Title: Metabolites in Clostridium innocuum culture supernatant from modified brain heart infusion broth

Clostridium innocuum, a Firmicutes species isolated from the mouse intestine, was grown anaerobically in modified brain heart infusion broth to early stationary phase, with identity checked by 16S sequencing. The cell-free supernatant was extracted with methanol and measured by targeted HILIC LC-MS in negative ion mode. The supernatant contains both leftover medium components and compounds the bacterium released or modified.

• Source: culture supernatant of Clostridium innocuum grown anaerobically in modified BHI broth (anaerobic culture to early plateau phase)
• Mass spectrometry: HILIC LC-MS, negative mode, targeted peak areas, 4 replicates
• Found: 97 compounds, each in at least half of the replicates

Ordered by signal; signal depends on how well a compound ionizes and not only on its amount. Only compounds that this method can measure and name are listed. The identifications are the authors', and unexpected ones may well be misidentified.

name,found in
Pyroglutamic acid,4/4
Glutamic acid,4/4
Succinic acid,4/4
Arginine,4/4
Hypoxanthine,4/4
N-Acetylserine,4/4
Threonine,4/4
Histidine,4/4
Lysine,4/4
Adenine,4/4
Serine,4/4
Leucine,4/4
Methionine,4/4
Guanine,4/4
N-Acetylleucine,4/4
Aspartic acid,4/4
Uracil,4/4
Tyrosine,4/4
Phenylalanine,4/4
Xanthine,4/4
Valine,4/4
Fumaric acid,4/4
Glycerol 3-phosphate,4/4
Tryptophan,4/4
Carnosine,4/4
Asparagine,4/4
Taurine,4/4
Ornithine,4/4
3-Hydroxybutyric acid,4/4
Ketoleucine,4/4
N-Acetylalanine,4/4
Hippuric acid,4/4
N-Acetylglutamic acid,4/4
N-Acetylmethionine,4/4
3-Methyl-2-oxovaleric acid,4/4
Nicotinic acid,4/4
Glutamine,3/4
Uric acid,4/4
Creatinine,4/4
Proline,4/4
Alanine,4/4
N-Acetylcysteine,4/4
N-Acetylphenylalanine,4/4
Dihydroorotic acid,4/4
cAMP,4/4
Creatine,4/4
cGMP,4/4
"2',3'-Cyclic CMP",4/4
N-Acetyltryptophan,4/4
N-Acetylaspartic acid,4/4
Thymine,4/4
CMP,4/4
Citrulline,4/4
Riboflavin,4/4
N-Acetylasparagine,4/4
Orotic acid,4/4
Pyrrole-2-carboxylic acid,4/4
Azelaic acid,4/4
Galactose 1-phosphate,4/4
Allantoin,4/4
AMP,4/4
4-Hydroxybenzoic acid,4/4
Shikimic acid,4/4
Cytidine,4/4
UMP,4/4
Glucose 6-phosphate,2/4
3-Hydroxybenzoic acid,3/4
Cysteic acid,4/4
Biotin,4/4
Pantothenic acid,4/4
trans-4-Hydroxyproline,4/4
6-Hydroxynicotinic acid,4/4
4-Guanidinobutanoic acid,4/4
Maleamic acid,4/4
Glutathione,4/4
5-Hydroxylysine,4/4
Glucosamine 6-phosphate,4/4
Indoxyl sulfate,4/4
dTMP,4/4
Phosphoethanolamine,4/4
12-Hydroxylauric acid,4/4
Cysteine,4/4
10-Hydroxydecanoic acid,4/4
Ferulic acid,4/4
Phosphoserine,4/4
Hypotaurine,4/4
dCMP,4/4
IMP,4/4
Aminoisobutyric acid,4/4
Dihydroxyacetone phosphate,4/4
Glycocholic acid,4/4
Glucosaminic acid,4/4
Indolepyruvic acid,4/4
Guanidoacetic acid,4/4
Deoxycytidine,4/4
Cinnamaldehyde,3/4
S-Carboxymethyl-cysteine,3/4

The profile is dominated by broth-derived amino acids and purines, alongside N-acetylated amino acids such as N-acetylserine and N-acetylleucine. Pyroglutamic acid can form from glutamine or glutamate during handling and ionization, so its top rank should be read with caution.